## Long-chain-fatty-acid--CoA ligase 2 (lcf2), Schizosaccharomyces pombe

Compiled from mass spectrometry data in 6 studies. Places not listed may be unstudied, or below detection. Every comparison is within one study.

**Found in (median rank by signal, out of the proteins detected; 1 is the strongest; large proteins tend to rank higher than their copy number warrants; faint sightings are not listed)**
  cultured cells  rank 590 of 1800 (4 studies, 480 to 830)

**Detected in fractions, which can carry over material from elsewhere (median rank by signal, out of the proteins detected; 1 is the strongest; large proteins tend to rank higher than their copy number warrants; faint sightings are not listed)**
  cultured cells, culture medium  rank 660 of 2800 (1 study)

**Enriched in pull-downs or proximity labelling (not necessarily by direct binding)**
  Epe1-GFP pull-down vs untagged control, in anti-GFP pull-downs from Schizosaccharomyces pombe cells: 2.1x (n=3)
  Epe1ΔN150-GFP pull-down vs untagged control, in anti-GFP pull-downs from Schizosaccharomyces pombe cells: quantified only in Epe1ΔN150-GFP (n=3)